CG15100 (Methionine--tRNA ligase, cytoplasmic), Drosophila melanogaster

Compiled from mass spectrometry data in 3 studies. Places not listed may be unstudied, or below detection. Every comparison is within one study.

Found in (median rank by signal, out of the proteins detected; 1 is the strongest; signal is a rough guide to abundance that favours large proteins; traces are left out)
• whole body [rank 750 of 3100 (1 study)]
• midgut [rank 770 of 2400 (1 study)]
• male accessory gland [rank 710 of 1500 (1 study)]